**TG 45:2**

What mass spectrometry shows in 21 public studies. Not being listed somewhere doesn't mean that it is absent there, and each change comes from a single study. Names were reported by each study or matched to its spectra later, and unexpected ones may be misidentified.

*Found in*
  liver (Mus musculus)  4 studies
  feces (Homo sapiens)  2 studies
  blood plasma (Homo sapiens)  2 studies
  head (Drosophila melanogaster)  1 study
  subcutaneous adipose tissue (Homo sapiens)  1 study
  visceral adipose tissue (Homo sapiens)  1 study
  22Rv1 cells (Homo sapiens)  1 study
  thyroid (Homo sapiens)  1 study
  aortic valve (Homo sapiens)  1 study
  cecum (Mus musculus)  1 study
  cecum (Mus musculus with Bacteroides thetaiotaomicron)  1 study
  ear skin (Mus musculus)  1 study
  inguinal adipose tissue (Mus musculus)  1 study
  perigonadal adipose tissue (Mus musculus)  1 study
  cerebral cortex (Mus musculus)  1 study
  CD4+ T cells (Mus musculus)  1 study
  blood serum (Rattus norvegicus)  1 study
  kidney (Rattus norvegicus)  1 study

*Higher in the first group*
  bicuspid aortic valve tissue from male patients with fibro-calcific aortic valve disease | calcific vs mildly diseased section | 5.9-fold (n=4)
  plasma of female mice with experimental autoimmune encephalomyelitis | lauric acid-rich diet vs normal chow, both with vehicle | 5-fold (n=9)
  liver of adult male C57BL/6 mice | high-fat diet for mother and offspring vs control diet for both | 5.6-fold (n=4)

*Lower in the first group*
  serum of adult male and female Sprague-Dawley rats | repeated closed-head impacts vs sham, 4 h after | 2.3-fold (n=11)
  in vitro differentiated CD4+ T cells from wild-type C57BL/6 mice | Th17 conditions vs no added cytokines, wild type | 2.7-fold (n=3)
  ear skin of mice at 10 weeks of age | Spade vs wild type at 10 weeks | quantified only in WT 10w (n=3)
  heads of adult Drosophila melanogaster | glial Ak1 knockdown vs control | 1.7-fold (n=3)